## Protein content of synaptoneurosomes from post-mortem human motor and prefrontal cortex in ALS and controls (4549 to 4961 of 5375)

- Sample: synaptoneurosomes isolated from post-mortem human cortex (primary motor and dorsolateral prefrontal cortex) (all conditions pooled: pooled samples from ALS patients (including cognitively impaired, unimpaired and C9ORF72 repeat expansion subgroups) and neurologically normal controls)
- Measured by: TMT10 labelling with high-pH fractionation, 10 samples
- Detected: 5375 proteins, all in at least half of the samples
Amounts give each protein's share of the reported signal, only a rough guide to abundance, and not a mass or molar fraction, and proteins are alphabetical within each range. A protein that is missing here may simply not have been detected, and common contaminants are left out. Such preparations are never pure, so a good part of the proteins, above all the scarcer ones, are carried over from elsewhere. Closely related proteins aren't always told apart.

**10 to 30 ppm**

| symbol | accession |
| --- | --- |
| ABCB6 | Q9NP58 |
| ABHD17A | Q96GS6 |
| ACOX2 | Q99424 |
| ADCYAP1R1 | P41586 |
| ADISSP | Q9GZN8 |
| ADSS1 | Q8N142 |
| AFAP1 | Q8N556 |
| AFTPH | Q6ULP2 |
| AGO1 | Q9UL18 |
| AGO2 | Q9UKV8 |
| AIFM2 | Q9BRQ8 |
| AKAP9 | Q99996 |
| ALG9 | Q9H6U8 |
| AMOT | Q4VCS5 |
| AMT | P48728 |
| ANAPC1 | Q9H1A4 |
| ANAPC4 | Q9UJX5 |
| ANAPC7 | Q9UJX3 |
| AP1S2 | P56377 |
| APC2 | O95996 |
| ARB2A | Q8WUF8 |
| ARHGAP33 | O14559 |
| ARHGEF10L | Q9HCE6 |
| ARHGEF40 | Q8TER5 |
| ARMCX2 | Q7L311 |
| ARPIN | Q7Z6K5 |
| ASCC3 | Q8N3C0 |
| ATG14 | Q6ZNE5 |
| ATP11A | P98196 |
| AUP1 | Q9Y679 |
| BBS1 | Q8NFJ9 |
| BBS2 | Q9BXC9 |
| BGN | P21810 |
| BIRC6 | Q9NR09 |
| BNIP3L | O60238 |
| BRK1 | Q8WUW1 |
| BUB3 | O43684 |
| C17orf100 | A8MU93 |
| C1orf43 | Q9BWL3 |
| C4BPA | P04003 |
| CACNB2 | Q08289 |
| CALD1 | Q05682 |
| CAV1 | Q03135 |
| CD151 | P48509 |
| CDC16 | Q13042 |
| CDC42EP4 | Q9H3Q1 |
| CDKN1B | P46527 |
| CHUK | O15111 |
| CIRBP | Q14011 |
| CLEC16A | Q2KHT3 |
| CLN8 | Q9UBY8 |
| CLPP | Q16740 |
| CMTM6 | Q9NX76 |
| CNNM4 | Q6P4Q7 |
| CNOT2 | Q9NZN8 |
| CNOT7 | Q9UIV1 |
| CNTN3 | Q9P232 |
| COG4 | Q9H9E3 |
| COL18A1 | P39060 |
| COMMD2 | Q86X83 |
| COMMD9 | Q9P000 |
| COX20 | Q5RI15 |
| CPQ | Q9Y646 |
| CRELD2 | Q6UXH1 |
| CTH | P32929 |
| CTNNBL1 | Q8WYA6 |
| CTSH | P09668 |
| CUX1 | Q13948 |
| DAB1 | O75553 |
| DCN | P07585 |
| DDX42 | Q86XP3 |
| DEGS1 | O15121 |
| DENND4C | Q5VZ89 |
| DHRS13 | Q6UX07 |
| DHX29 | Q7Z478 |
| DNASE1L1 | P49184 |
| DOP1B | Q9Y3R5 |
| DPY19L3 | Q6ZPD9 |
| DYNLRB1 | Q9NP97 |
| DYSF | O75923 |
| EDC3 | Q96F86 |
| EFEMP1 | Q12805 |
| EGLN1 | Q9GZT9 |
| EHHADH | Q08426 |
| ELAVL3 | Q14576 |
| ELMOD2 | Q8IZ81 |
| EMC6 | Q9BV81 |
| ENDOG | Q14249 |
| ERCC6L | Q2NKX8 |
| ETFRF1 | Q6IPR1 |
| FAM169A | Q9Y6X4 |
| FAM210B | Q96KR6 |
| FAM98B | Q52LJ0 |
| FARS2 | O95363 |
| FBXL15 | Q9H469 |
| FBXO21 | O94952 |
| FBXO27 | Q8NI29 |
| FBXO45 | P0C2W1 |
| FBXO6 | Q9NRD1 |
| FCHO1 | O14526 |
| FDFT1 | P37268 |
| FDX1 | P10109 |
| FERRY3 | Q9NQ89 |
| FEZ1 | Q99689 |
| FKBP10 | Q96AY3 |
| FN1 | P02751 |
| FTO | Q9C0B1 |
| G3BP1 | Q13283 |
| GABARAPL1 | Q9H0R8 |
| GABRD | O14764 |
| GALNS | P34059 |
| GAS2L1 | Q99501 |
| GFPT1 | Q06210 |
| GGA2 | Q9UJY4 |
| GGT1/GGT3P | P19440 |
| GID8 | Q9NWU2 |
| GJB1 | P08034 |
| GOLGA2 | Q08379 |
| GOLGA5 | Q8TBA6 |
| GPR155 | Q7Z3F1 |
| GRAMD1B | Q3KR37 |
| GRAMD4 | Q6IC98 |
| GRB10 | Q13322 |
| GRIK2 | Q13002 |
| GRWD1 | Q9BQ67 |
| H1-2 | P16403 |
| H6PD | O95479 |
| HDAC6 | Q9UBN7 |
| HEMK2 | Q9Y5N5 |
| HLA-DRA | P01903 |
| HMGCLL1 | Q8TB92 |
| HMGN3 | Q15651 |
| HNRNPAB | Q99729 |
| HNRNPUL2 | Q1KMD3 |
| HSCB | Q8IWL3 |
| HYI | Q5T013 |
| IDS | P22304 |
| IFIT3 | O14879 |
| IFIT5 | Q13325 |
| IFT122 | Q9HBG6 |
| IFT25 | Q9Y547 |
| IGSF3 | O75054 |
| INPP5F | Q9Y2H2 |
| ITGAM | P11215 |
| JMJD7 | P0C870 |
| JPH3 | Q8WXH2 |
| JPH4 | Q96JJ6 |
| KCNA3 | P22001 |
| KCNAB1 | Q14722 |
| KCNJ11 | Q14654 |
| KCTD21 | Q4G0X4 |
| KICS2 | Q96MD2 |
| KIRREL3 | Q8IZU9 |
| KLHL26 | Q53HC5 |
| KLK6 | Q92876 |
| LARP4B | Q92615 |
| LGALS9/LGALS9C/LGALS9B | O00182 |
| LGI2 | Q8N0V4 |
| LHFPL4 | Q7Z7J7 |
| LMAN2L | Q9H0V9 |
| LPIN1 | Q14693 |
| LRATD2 | Q96KN1 |
| LRBA | P50851 |
| LRRC4C | Q9HCJ2 |
| LRRC8D | Q7L1W4 |
| LYN | P07948 |
| MAGED1 | Q9Y5V3 |
| MAN2A2 | P49641 |
| MAPK4 | P31152 |
| MARCHF5 | Q9NX47 |
| MB | P02144 |
| MBLAC1 | A4D2B0 |
| MEST | Q5EB52 |
| METAP1 | P53582 |
| METTL17 | Q9H7H0 |
| Mgu | P10746 |
| MICALL1 | Q8N3F8 |
| MIX23 | Q4VC31 |
| MLST8 | Q9BVC4 |
| MOB1A/MOB1B | Q9H8S9 |
| MORN4 | Q8NDC4 |
| MRPL4 | Q9BYD3 |
| MRPL40 | Q9NQ50 |
| MRPL41 | Q8IXM3 |
| MRPL50 | Q8N5N7 |
| MRPS11 | P82912 |
| MRS2 | Q9HD23 |
| MTCL1 | Q9Y4B5 |
| MTERF4 | Q7Z6M4 |
| MTR | Q99707 |
| MTRFR | Q9H3J6 |
| MYRIP | Q8NFW9 |
| NAA35 | Q5VZE5 |
| NADSYN1 | Q6IA69 |
| NAGA | P17050 |
| NCCRP1 | Q6ZVX7 |
| NDUFC1 | O43677 |
| NOA1 | Q8NC60 |
| NOLC1 | Q14978 |
| NRIP2 | Q9BQI9 |
| NRP1 | O14786 |
| NUB1 | Q9Y5A7 |
| NUDT16L1 | Q9BRJ7 |
| NYAP2 | Q9P242 |
| OS9 | Q13438 |
| OSGEPL1 | Q9H4B0 |
| PAAF1 | Q9BRP4 |
| PABPC1L2A | Q5JQF8 |
| PABPN1 | Q86U42 |
| PCDHAC2 | Q9Y5I4 |
| PCP4 | P48539 |
| PCP4L1 | A6NKN8 |
| PCSK2 | P16519 |
| PDCD4 | Q53EL6 |
| PDZD11 | Q5EBL8 |
| PDZD2 | O15018 |
| PDZD4 | Q76G19 |
| PEAK1 | Q9H792 |
| PEX1 | O43933 |
| PEX19 | P40855 |
| PHACTR3 | Q96KR7 |
| PIGK | Q92643 |
| PIGO | Q8TEQ8 |
| PIK3R2 | O00459 |
| PIN4 | Q9Y237 |
| PJA2 | O43164 |
| PKN2 | Q16513 |
| PLEKHA7 | Q6IQ23 |
| PNCK | Q6P2M8 |
| PNMA6F | A0A0J9YX94 |
| PPAT | Q06203 |
| PPFIBP1 | Q86W92 |
| PPP4C | P60510 |
| PPTC7 | Q8NI37 |
| PRKCZ | Q05513 |
| PRRC2A | P48634 |
| PSMF1 | Q92530 |
| PSPH | P78330 |
| PTAR1 | Q7Z6K3 |
| PTPN2 | P17706 |
| PTPRC | P08575 |
| PVR | P15151 |
| RAB3IP | Q96QF0 |
| RAB40B | Q12829 |
| RAD54B | Q9Y620 |
| RAMAC | Q9BTL3 |
| RANBP2 | P49792 |
| RAPGEF1 | Q13905 |
| RAPGEF3 | O95398 |
| RAPGEF5 | Q92565 |
| RBKS | Q9H477 |
| RBM39 | Q14498 |
| REEP6 | Q96HR9 |
| RELL2 | Q8NC24 |
| RGS14 | O43566 |
| RHOBTB3 | O94955 |
| RMDN2 | Q96LZ7 |
| RMND5A | Q9H871 |
| RNASEL | Q05823 |
| RNF11 | Q9Y3C5 |
| RNF146 | Q9NTX7 |
| RNF34 | Q969K3 |
| RPE/RPEL1 | Q96AT9 |
| RSPRY1 | Q96DX4 |
| S100B | P04271 |
| S1PR5 | Q9H228 |
| SAA4 | P35542 |
| SAR1B | Q9Y6B6 |
| SDF2 | Q99470 |
| SDSL | Q96GA7 |
| SEC11A | P67812 |
| SEC16A | O15027 |
| SEC23B | Q15437 |
| SEC24B | O95487 |
| SEC24D | O94855 |
| SEMA4C | Q9C0C4 |
| SF1 | Q15637 |
| SF3B1 | O75533 |
| SGK2 | Q9HBY8 |
| SHISA6 | Q6ZSJ9 |
| SHMT1 | P34896 |
| SLC13A5 | Q86YT5 |
| SLC18B1 | Q6NT16 |
| SLC25A29 | Q8N8R3 |
| SLC2A1 | P11166 |
| SLC39A14 | Q15043 |
| SLC4A3 | P48751 |
| SLC7A1 | P30825 |
| SLITRK4 | Q8IW52 |
| SMAD2/SMAD3/SMAD9 | Q15796 |
| SMAD4 | Q13485 |
| SMAP | O00193 |
| SMARCC2 | Q8TAQ2 |
| SNRK | Q9NRH2 |
| SNX14 | Q9Y5W7 |
| SNX24 | Q9Y343 |
| SNX25 | Q9H3E2 |
| SOS1 | Q07889 |
| SPAG1 | Q07617 |
| SPARC | P09486 |
| SPHK2 | Q9NRA0 |
| STAMBPL1 | Q96FJ0 |
| STAT2 | P52630 |
| STX2 | P32856 |
| SYNJ2 | O15056 |
| SYT13 | Q7L8C5 |
| SYTL2 | Q9HCH5 |
| TAB3 | Q8N5C8 |
| TANGO2 | Q6ICL3 |
| TANK | Q92844 |
| TAPBP | O15533 |
| TAX1BP3 | O14907 |
| TBC1D22A | Q8WUA7 |
| TBCEL | Q5QJ74 |
| THEM4 | Q5T1C6 |
| TIMMDC1 | Q9NPL8 |
| TMEM132E | Q6IEE7 |
| TMEM151B | Q8IW70 |
| TMEM222 | Q9H0R3 |
| TMEM230 | Q96A57 |
| TMEM275 | A0A0U1RQS6 |
| TMEM63C | Q9P1W3 |
| TMF1 | P82094 |
| TMTC3 | Q6ZXV5 |
| TP53I3 | Q53FA7 |
| TPGS1 | Q6ZTW0 |
| TRAF7 | Q6Q0C0 |
| TRAPPC2B/TRAPPC2 | P0DI82 |
| TRIM28 | Q13263 |
| TRIM56 | Q9BRZ2 |
| TRMT11 | Q7Z4G4 |
| TSC22D4 | Q9Y3Q8 |
| TSPAN3 | O60637 |
| TTC5 | Q8N0Z6 |
| TUB | P50607 |
| U2AF1 | Q01081 |
| UBR2 | Q8IWV8 |
| UBTD1/UBTD2 | Q9HAC8 |
| UCHL3 | P15374 |
| UEVLD | Q8IX04 |
| UNC119 | Q13432 |
| UNC45A | Q9H3U1 |
| UPF3B | Q9BZI7 |
| URM1 | Q9BTM9 |
| USP19 | O94966 |
| VAMP3 | Q15836 |
| VLDLR | P98155 |
| VPS37B | Q9H9H4 |
| VSTM2A | Q8TAG5 |
| VWC2 | Q2TAL6 |
| WASHC2C | Q9Y4E1 |
| WDFY2 | Q96P53 |
| WDR20 | Q8TBZ3 |
| WDR45B | Q5MNZ6 |
| XKR6 | Q5GH73 |
| XKR7 | Q5GH72 |
| XPR1 | Q9UBH6 |
| YBX1/YBX2/YBX3 | P67809 |
| ZNF622 | Q969S3 |

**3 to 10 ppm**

| gene name | accession |
| --- | --- |
| B4GALNT1 | Q00973 |
| BICD1 | Q96G01 |
| CCDC9 | Q9Y3X0 |
| CD74 | P04233 |
| CLNS1A | P54105 |
| COG5 | Q9UP83 |
| COX18 | Q8N8Q8 |
| CRHBP | P24387 |
| DENND11 | A4D1U4 |
| DNAJC10 | Q8IXB1 |
| ELAPOR2 | A8MWY0 |
| FA2H | Q7L5A8 |
| GABRA5 | P31644 |
| GAREM1 | Q9H706 |
| GCAT | O75600 |
| GNAL | P38405 |
| GNB3 | P16520 |
| GNG4 | P50150 |
| GTDC1 | Q4AE62 |
| HCFC1 | P51610 |
| HSPB6 | O14558 |
| HTR2A | P28223 |
| ITGB5 | P18084 |
| KCNA4 | P22459 |
| KIAA1671 | Q9BY89 |
| LPP | Q93052 |
| MAP3K10 | Q02779 |
| MAPK9 | P45984 |
| MFGE8 | Q08431 |
| MID1 | O15344 |
| MZT2A/MZT2B | Q6P582 |
| NSUN4 | Q96CB9 |
| NUP214 | P35658 |
| OMA1 | Q96E52 |
| OTUD7A | Q8TE49 |
| PHOSPHO1 | Q8TCT1 |
| POLR2H | P52434 |
| PRORP | O15091 |
| RGS19 | P49795 |
| RNF130/RNF150 | Q86XS8 |
| RPAP3 | Q9H6T3 |
| RPP30 | P78346 |
| SELENOM | Q8WWX9 |
| SMG9 | Q9H0W8 |
| SPRED2 | Q7Z698 |
| STARD10 | Q9Y365 |
| STIM2 | Q9P246 |
| TIGAR | Q9NQ88 |
| TP53BP2 | Q13625 |
| TTC8 | Q8TAM2 |
| UGT8 | Q16880 |
| URB2 | Q14146 |
| XPNPEP3 | Q9NQH7 |
| ZPR1 | O75312 |